Title: Bsnd – Barttin, Rattus norvegicus

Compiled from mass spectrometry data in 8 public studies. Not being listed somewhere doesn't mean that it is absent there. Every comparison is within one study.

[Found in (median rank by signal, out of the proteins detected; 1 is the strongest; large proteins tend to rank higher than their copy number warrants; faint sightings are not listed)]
- kidney: #1200 of 4000 (6 studies, 830 to 4400)
- submandibular gland: #2100 of 4700 (1 study)
- kidney tubules: #2900 of 5900 (1 study)

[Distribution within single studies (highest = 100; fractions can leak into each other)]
- kidney 100

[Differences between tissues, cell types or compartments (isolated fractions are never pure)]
- kidney vs lung [Rattus norvegicus]: quantified only in kidney (n=8, technical repeats)
- tubules vs glomeruli, after ex vivo perifusion [Rattus norvegicus]: 31-fold higher (n=3)
- lung vs kidney [Rattus norvegicus]: quantified only in kidney (n=4)
- testis vs kidney [Rattus norvegicus]: quantified only in kidney (n=4)